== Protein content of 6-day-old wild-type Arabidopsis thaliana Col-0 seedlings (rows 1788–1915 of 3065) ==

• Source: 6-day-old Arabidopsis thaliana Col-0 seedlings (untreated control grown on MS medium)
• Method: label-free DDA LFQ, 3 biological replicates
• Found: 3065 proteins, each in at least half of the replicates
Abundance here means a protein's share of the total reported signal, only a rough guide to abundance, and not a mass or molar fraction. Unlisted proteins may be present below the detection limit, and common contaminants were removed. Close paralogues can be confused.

{"rank": 1788, "gene": "CYP97B3", "protein_name": "Cytochrome P450 97B3, chloroplastic", "share (ppm)": 51, "seen_in": "3/3"}
{"rank": 1789, "gene": "GASA4", "protein_name": "Gibberellin-regulated protein 4", "share (ppm)": 51, "seen_in": "3/3"}
{"rank": 1790, "gene": "SYNO", "protein_name": "Asparagine--tRNA ligase, chloroplastic/mitochondrial", "share (ppm)": 50, "seen_in": "2/3"}
{"rank": 1791, "gene": "TOC34", "protein_name": "Translocase of chloroplast 34, chloroplastic", "share (ppm)": 50, "seen_in": "3/3"}
{"rank": 1792, "gene": "HMGS", "protein_name": "Hydroxymethylglutaryl-CoA synthase", "share (ppm)": 50, "seen_in": "3/3"}
{"rank": 1793, "gene": "At4g18440", "protein_name": "Adenylosuccinate lyase", "share (ppm)": 50, "seen_in": "3/3"}
{"rank": 1794, "gene": "CYP98A3", "protein_name": "Cytochrome P450 98A3", "share (ppm)": 50, "seen_in": "3/3"}
{"rank": 1795, "gene": "RGGA", "protein_name": "RGG repeats nuclear RNA binding protein A", "share (ppm)": 50, "seen_in": "3/3"}
{"rank": 1796, "gene": "At1g67350", "protein_name": "At1g67350", "share (ppm)": 50, "seen_in": "3/3"}
{"rank": 1797, "gene": "CBSX2", "protein_name": "CBS domain-containing protein CBSX2, chloroplastic", "share (ppm)": 50, "seen_in": "3/3"}
{"rank": 1798, "gene": "GRXS14", "protein_name": "Monothiol glutaredoxin-S14, chloroplastic", "share (ppm)": 50, "seen_in": "3/3"}
{"rank": 1799, "gene": "At3g15020", "protein_name": "Malate dehydrogenase 2, mitochondrial", "share (ppm)": 50, "seen_in": "3/3"}
{"rank": 1800, "gene": "GAMMACA3", "protein_name": "Gamma carbonic anhydrase 3, mitochondrial", "share (ppm)": 50, "seen_in": "3/3"}
{"rank": 1801, "gene": "AKR4C8", "protein_name": "Aldo-keto reductase family 4 member C8", "share (ppm)": 50, "seen_in": "3/3"}
{"rank": 1802, "gene": "PRP19B", "protein_name": "Pre-mRNA-processing factor 19 homolog 2", "share (ppm)": 49, "seen_in": "3/3"}
{"rank": 1803, "gene": "GLTP1", "protein_name": "Glycolipid transfer protein 1", "share (ppm)": 49, "seen_in": "3/3"}
{"rank": 1804, "gene": "CYP19-4", "protein_name": "Peptidyl-prolyl cis-trans isomerase CYP19-4", "share (ppm)": 49, "seen_in": "3/3"}
{"rank": 1805, "gene": "BGAL10", "protein_name": "Beta-galactosidase 10", "share (ppm)": 49, "seen_in": "3/3"}
{"rank": 1806, "gene": "dl3740c", "protein_name": "HSR201-like protein", "share (ppm)": 49, "seen_in": "3/3"}
{"rank": 1807, "gene": "At5g12950", "protein_name": "Proline-tRNA ligase (DUF1680)", "share (ppm)": 49, "seen_in": "3/3"}
{"rank": 1808, "gene": "JAL20", "protein_name": "Jacalin-related lectin 20", "share (ppm)": 49, "seen_in": "3/3"}
{"rank": 1809, "gene": "At2g04520", "protein_name": "Eukaryotic translation initiation factor 4C", "share (ppm)": 49, "seen_in": "2/3"}
{"rank": 1810, "gene": "At3g02420", "protein_name": "Dihydroflavonol 4-reductase/flavanone protein", "share (ppm)": 49, "seen_in": "3/3"}
{"rank": 1811, "gene": "DHDPS2", "protein_name": "4-hydroxy-tetrahydrodipicolinate synthase 2, chloroplastic", "share (ppm)": 49, "seen_in": "3/3"}
{"rank": 1812, "gene": "ND5", "protein_name": "NADH-ubiquinone oxidoreductase chain 5", "share (ppm)": 49, "seen_in": "3/3"}
{"rank": 1813, "gene": "UBP6", "protein_name": "Ubiquitin carboxyl-terminal hydrolase 6", "share (ppm)": 49, "seen_in": "3/3"}
{"rank": 1814, "gene": "PRP39-1", "protein_name": "Pre-mRNA-processing factor 39-1", "share (ppm)": 48, "seen_in": "3/3"}
{"rank": 1815, "gene": "HSBP", "protein_name": "Heat shock factor-binding protein", "share (ppm)": 48, "seen_in": "3/3"}
{"rank": 1816, "gene": "LTD", "protein_name": "Protein LHCP TRANSLOCATION DEFECT", "share (ppm)": 48, "seen_in": "3/3"}
{"rank": 1817, "gene": "At3g12345", "protein_name": "FKBP-type peptidyl-prolyl cis-trans isomerase", "share (ppm)": 48, "seen_in": "2/3"}
{"rank": 1818, "gene": "TGG2", "protein_name": "Myrosinase 2", "share (ppm)": 48, "seen_in": "3/3"}
{"rank": 1819, "gene": "OST1A", "protein_name": "Dolichyl-diphosphooligosaccharide--protein glycosyltransferase subunit 1A", "share (ppm)": 48, "seen_in": "3/3"}
{"rank": 1820, "gene": "CAD5", "protein_name": "Cinnamyl alcohol dehydrogenase 5", "share (ppm)": 48, "seen_in": "3/3"}
{"rank": 1821, "gene": "MBS2", "protein_name": "Protein METHYLENE BLUE SENSITIVITY 2", "share (ppm)": 48, "seen_in": "3/3"}
{"rank": 1822, "gene": "EIF4G", "protein_name": "Eukaryotic translation initiation factor 4G", "share (ppm)": 48, "seen_in": "3/3"}
{"rank": 1823, "gene": "KDSA1", "protein_name": "2-dehydro-3-deoxyphosphooctonate aldolase 1", "share (ppm)": 48, "seen_in": "3/3"}
{"rank": 1824, "gene": "DL4585C", "protein_name": "Poly(U)-specific endoribonuclease-B protein", "share (ppm)": 48, "seen_in": "3/3"}
{"rank": 1825, "gene": "AIG2B", "protein_name": "Protein AIG2 B", "share (ppm)": 48, "seen_in": "3/3"}
{"rank": 1826, "gene": "PDC1", "protein_name": "Pyruvate decarboxylase 1", "share (ppm)": 48, "seen_in": "3/3"}
{"rank": 1827, "gene": "UKL2", "protein_name": "Uridine/cytidine kinase UKL1, chloroplastic", "share (ppm)": 48, "seen_in": "3/3"}
{"rank": 1828, "gene": "PPA5/PPA1", "protein_name": "Soluble inorganic pyrophosphatase 5", "share (ppm)": 48, "seen_in": "3/3"}
{"rank": 1829, "gene": "MSBP1", "protein_name": "Membrane steroid-binding protein 1", "share (ppm)": 48, "seen_in": "2/3"}
{"rank": 1830, "gene": "PIP", "protein_name": "Proline iminopeptidase", "share (ppm)": 48, "seen_in": "3/3"}
{"rank": 1831, "gene": "At4g29120", "protein_name": "Probable 3-hydroxyisobutyrate dehydrogenase-like 1, mitochondrial", "share (ppm)": 48, "seen_in": "3/3"}
{"rank": 1832, "gene": "At3g15090", "protein_name": "AT3g15090/K15M2_24", "share (ppm)": 48, "seen_in": "3/3"}
{"rank": 1833, "gene": "VTI11", "protein_name": "Vesicle transport v-SNARE 11", "share (ppm)": 47, "seen_in": "3/3"}
{"rank": 1834, "gene": "FKBP13", "protein_name": "Peptidyl-prolyl cis-trans isomerase FKBP13, chloroplastic", "share (ppm)": 47, "seen_in": "2/3"}
{"rank": 1835, "gene": "CSP1", "protein_name": "Cold shock protein 1", "share (ppm)": 47, "seen_in": "3/3"}
{"rank": 1836, "gene": "CPK21", "protein_name": "Calcium-dependent protein kinase 21", "share (ppm)": 47, "seen_in": "3/3"}
{"rank": 1837, "gene": "PTP1", "protein_name": "Protein-tyrosine-phosphatase PTP1", "share (ppm)": 47, "seen_in": "3/3"}
{"rank": 1838, "gene": "PDC2", "protein_name": "Pyruvate decarboxylase 2", "share (ppm)": 47, "seen_in": "3/3"}
{"rank": 1839, "gene": "CBP1", "protein_name": "At2g28790", "share (ppm)": 47, "seen_in": "3/3"}
{"rank": 1840, "gene": "TMN2", "protein_name": "Transmembrane 9 superfamily member 2", "share (ppm)": 47, "seen_in": "3/3"}
{"rank": 1841, "gene": "MORF2", "protein_name": "Multiple organellar RNA editing factor 2, chloroplastic", "share (ppm)": 47, "seen_in": "3/3"}
{"rank": 1842, "gene": "MAP2B/MAP2A", "protein_name": "Methionine aminopeptidase 2B", "share (ppm)": 47, "seen_in": "3/3"}
{"rank": 1843, "gene": "NUP155", "protein_name": "Nuclear pore complex protein NUP155", "share (ppm)": 47, "seen_in": "3/3"}
{"rank": 1844, "gene": "RANGAP1", "protein_name": "RAN GTPase-activating protein 1", "share (ppm)": 47, "seen_in": "3/3"}
{"rank": 1845, "gene": "At3g02900", "protein_name": "Low-density receptor-like protein", "share (ppm)": 47, "seen_in": "3/3"}
{"rank": 1846, "gene": "At1g64710", "protein_name": "Alcohol dehydrogenase-like 4", "share (ppm)": 47, "seen_in": "3/3"}
{"rank": 1847, "gene": "GLY3", "protein_name": "Persulfide dioxygenase ETHE1 homolog, mitochondrial", "share (ppm)": 46, "seen_in": "2/3"}
{"rank": 1848, "gene": "NIA1", "protein_name": "Nitrate reductase [NADH] 1", "share (ppm)": 46, "seen_in": "3/3"}
{"rank": 1849, "gene": "TMN7", "protein_name": "Transmembrane 9 superfamily member 7", "share (ppm)": 46, "seen_in": "3/3"}
{"rank": 1850, "gene": "ROQH", "protein_name": "At4g31530", "share (ppm)": 46, "seen_in": "3/3"}
{"rank": 1851, "gene": "ISPD", "protein_name": "2-C-methyl-D-erythritol 4-phosphate cytidylyltransferase, chloroplastic", "share (ppm)": 46, "seen_in": "3/3"}
{"rank": 1852, "gene": "SBT4.12", "protein_name": "Subtilisin-like protease SBT4.12", "share (ppm)": 46, "seen_in": "3/3"}
{"rank": 1853, "gene": "HEXO3", "protein_name": "Beta-hexosaminidase 3", "share (ppm)": 46, "seen_in": "3/3"}
{"rank": 1854, "gene": "PFP-BETA2", "protein_name": "Pyrophosphate--fructose 6-phosphate 1-phosphotransferase subunit beta 2", "share (ppm)": 46, "seen_in": "3/3"}
{"rank": 1855, "gene": "GLUTRBP", "protein_name": "Glutamyl-tRNA reductase-binding protein, chloroplastic", "share (ppm)": 46, "seen_in": "3/3"}
{"rank": 1856, "gene": "RPS14C", "protein_name": "Small ribosomal subunit protein uS11x", "share (ppm)": 46, "seen_in": "3/3"}
{"rank": 1857, "gene": "FYPP1", "protein_name": "Phytochrome-associated serine/threonine-protein phosphatase 1", "share (ppm)": 46, "seen_in": "3/3"}
{"rank": 1858, "gene": "T19K24.17", "protein_name": "Molybdenum cofactor sulfurase family protein", "share (ppm)": 46, "seen_in": "3/3"}
{"rank": 1859, "gene": "EGY2", "protein_name": "Probable zinc metalloprotease EGY2, chloroplastic", "share (ppm)": 46, "seen_in": "3/3"}
{"rank": 1860, "gene": "LYM1", "protein_name": "LysM domain-containing GPI-anchored protein 1", "share (ppm)": 46, "seen_in": "3/3"}
{"rank": 1861, "gene": "PLGG1", "protein_name": "Plastidal glycolate/glycerate translocator 1, chloroplastic", "share (ppm)": 46, "seen_in": "2/3"}
{"rank": 1862, "gene": "SCPL26", "protein_name": "Serine carboxypeptidase-like 26", "share (ppm)": 46, "seen_in": "3/3"}
{"rank": 1863, "gene": "At2g47640", "protein_name": "Small nuclear ribonucleoprotein Sm D2", "share (ppm)": 45, "seen_in": "2/3"}
{"rank": 1864, "gene": "MT-CYB", "protein_name": "Cytochrome b", "share (ppm)": 45, "seen_in": "3/3"}
{"rank": 1865, "gene": "ELF5A-3", "protein_name": "Eukaryotic translation initiation factor 5A-3", "share (ppm)": 45, "seen_in": "3/3"}
{"rank": 1866, "gene": "DDB1A", "protein_name": "DNA damage-binding protein 1a", "share (ppm)": 45, "seen_in": "3/3"}
{"rank": 1867, "gene": "ndhI", "protein_name": "NAD(P)H-quinone oxidoreductase subunit I, chloroplastic", "share (ppm)": 45, "seen_in": "3/3"}
{"rank": 1868, "gene": "At5g47840", "protein_name": "Adenylate kinase 2, chloroplastic", "share (ppm)": 45, "seen_in": "2/3"}
{"rank": 1869, "gene": "ENO3", "protein_name": "Cytosolic enolase 3", "share (ppm)": 45, "seen_in": "3/3"}
{"rank": 1870, "gene": "BXL6", "protein_name": "Probable beta-D-xylosidase 6", "share (ppm)": 45, "seen_in": "3/3"}
{"rank": 1871, "gene": "RD19A", "protein_name": "Cysteine protease RD19A", "share (ppm)": 45, "seen_in": "3/3"}
{"rank": 1872, "gene": "F6D8.11", "protein_name": "F6D8.11 protein", "share (ppm)": 45, "seen_in": "3/3"}
{"rank": 1873, "gene": "MJB24.14", "protein_name": "glucose-6-phosphate 1-epimerase", "share (ppm)": 45, "seen_in": "3/3"}
{"rank": 1874, "gene": "ADK2", "protein_name": "Adenylate kinase 3", "share (ppm)": 45, "seen_in": "3/3"}
{"rank": 1875, "gene": "MAM1/MAM2", "protein_name": "Methylthioalkylmalate synthase 1, chloroplastic", "share (ppm)": 45, "seen_in": "3/3"}
{"rank": 1876, "gene": "At5g42570", "protein_name": "Endoplasmic reticulum transmembrane protein", "share (ppm)": 45, "seen_in": "3/3"}
{"rank": 1877, "gene": "PUR2", "protein_name": "Phosphoribosylamine--glycine ligase, chloroplastic", "share (ppm)": 45, "seen_in": "3/3"}
{"rank": 1878, "gene": "ARA1", "protein_name": "L-arabinokinase", "share (ppm)": 45, "seen_in": "3/3"}
{"rank": 1879, "gene": "SEC13B", "protein_name": "Protein transport protein SEC13 homolog B", "share (ppm)": 45, "seen_in": "3/3"}
{"rank": 1880, "gene": "At5g19860", "protein_name": "At5g19860", "share (ppm)": 45, "seen_in": "2/3"}
{"rank": 1881, "gene": "ASPG1", "protein_name": "Protein ASPARTIC PROTEASE IN GUARD CELL 1", "share (ppm)": 44, "seen_in": "3/3"}
{"rank": 1882, "gene": "MLP1", "protein_name": "At1g14950/F10B6_18", "share (ppm)": 44, "seen_in": "3/3"}
{"rank": 1883, "gene": "CJD1", "protein_name": "Protein CHLOROPLAST J-LIKE DOMAIN 1, chloroplastic", "share (ppm)": 44, "seen_in": "2/3"}
{"rank": 1884, "gene": "At1g29350", "protein_name": "RNA polymerase II degradation factor-like protein (DUF1296)", "share (ppm)": 44, "seen_in": "3/3"}
{"rank": 1885, "gene": "NADP-ME4", "protein_name": "NADP-dependent malic enzyme 4, chloroplastic", "share (ppm)": 44, "seen_in": "3/3"}
{"rank": 1886, "gene": "CSN4", "protein_name": "COP9 signalosome complex subunit 4", "share (ppm)": 44, "seen_in": "3/3"}
{"rank": 1887, "gene": "SOT12", "protein_name": "Cytosolic sulfotransferase 12", "share (ppm)": 44, "seen_in": "3/3"}
{"rank": 1888, "gene": "SS1", "protein_name": "Starch synthase 1, chloroplastic/amyloplastic", "share (ppm)": 44, "seen_in": "3/3"}
{"rank": 1889, "gene": "At4g26870", "protein_name": "Aspartate--tRNA ligase 1, cytoplasmic", "share (ppm)": 44, "seen_in": "3/3"}
{"rank": 1890, "gene": "ABC1K8", "protein_name": "Protein ACTIVITY OF BC1 COMPLEX KINASE 8, chloroplastic", "share (ppm)": 44, "seen_in": "3/3"}
{"rank": 1891, "gene": "F8K7.4", "protein_name": "F8K7.4 protein", "share (ppm)": 44, "seen_in": "3/3"}
{"rank": 1892, "gene": "RABA1B", "protein_name": "Ras-related protein RABA1b", "share (ppm)": 44, "seen_in": "3/3"}
{"rank": 1893, "gene": "ISE4", "protein_name": "RuvB-like helicase", "share (ppm)": 44, "seen_in": "3/3"}
{"rank": 1894, "gene": "At1g33040", "protein_name": "Nascent polypeptide-associated complex subunit alpha-like protein 5", "share (ppm)": 44, "seen_in": "3/3"}
{"rank": 1895, "gene": "AXX17_At4g43690", "protein_name": "SSD domain-containing protein", "share (ppm)": 44, "seen_in": "3/3"}
{"rank": 1896, "gene": "HRU1", "protein_name": "Adenine nucleotide alpha hydrolases-like superfamily protein", "share (ppm)": 44, "seen_in": "3/3"}
{"rank": 1897, "gene": "BLP3", "protein_name": "AT3g56130/F18O21_90", "share (ppm)": 44, "seen_in": "3/3"}
{"rank": 1898, "gene": "S-ACP-DES5", "protein_name": "Stearoyl-[acyl-carrier-protein] 9-desaturase 5, chloroplastic", "share (ppm)": 44, "seen_in": "3/3"}
{"rank": 1899, "gene": "At5g12940", "protein_name": "Leucine-rich repeat (LRR) family protein", "share (ppm)": 43, "seen_in": "3/3"}
{"rank": 1900, "gene": "F3H", "protein_name": "Naringenin,2-oxoglutarate 3-dioxygenase", "share (ppm)": 43, "seen_in": "3/3"}
{"rank": 1901, "gene": "TIF3D1", "protein_name": "Eukaryotic translation initiation factor 3 subunit D", "share (ppm)": 43, "seen_in": "3/3"}
{"rank": 1902, "gene": "At1g75680", "protein_name": "Endoglucanase 10", "share (ppm)": 43, "seen_in": "3/3"}
{"rank": 1903, "gene": "At1g07750", "protein_name": "At1g07750/F24B9_13", "share (ppm)": 43, "seen_in": "3/3"}
{"rank": 1904, "gene": "ALY3", "protein_name": "THO complex subunit 4C", "share (ppm)": 43, "seen_in": "3/3"}
{"rank": 1905, "gene": "At4g39970", "protein_name": "Haloacid dehalogenase-like hydrolase domain-containing protein At4g39970", "share (ppm)": 43, "seen_in": "3/3"}
{"rank": 1906, "gene": "At5g42100", "protein_name": "Glucan endo-1,3-beta-glucosidase 10", "share (ppm)": 43, "seen_in": "3/3"}
{"rank": 1907, "gene": "MAJ23.90", "protein_name": "AT5g10730/MAJ23_90", "share (ppm)": 43, "seen_in": "3/3"}
{"rank": 1908, "gene": "MP3", "protein_name": "Probable steroid-binding protein 3", "share (ppm)": 43, "seen_in": "3/3"}
{"rank": 1909, "gene": "CITRX", "protein_name": "Thioredoxin-like protein CITRX, chloroplastic", "share (ppm)": 43, "seen_in": "3/3"}
{"rank": 1910, "gene": "PAS2", "protein_name": "Very-long-chain (3R)-3-hydroxyacyl-CoA dehydratase PASTICCINO 2", "share (ppm)": 43, "seen_in": "3/3"}
{"rank": 1911, "gene": "MSI4", "protein_name": "WD-40 repeat-containing protein MSI4", "share (ppm)": 43, "seen_in": "3/3"}
{"rank": 1912, "gene": "RPS25B", "protein_name": "Small ribosomal subunit protein eS25y", "share (ppm)": 43, "seen_in": "2/3"}
{"rank": 1913, "gene": "HSP70-2/HSP70-18", "protein_name": "Heat shock 70 kDa protein 2", "share (ppm)": 43, "seen_in": "2/3"}
{"rank": 1914, "gene": "FZL", "protein_name": "Probable transmembrane GTPase FZO-like, chloroplastic", "share (ppm)": 43, "seen_in": "3/3"}
{"rank": 1915, "gene": "NSP5", "protein_name": "Thiohydroximate-O-sulfate sulfur/sulfate-lyase (nitrile-forming) NSP5", "share (ppm)": 43, "seen_in": "3/3"}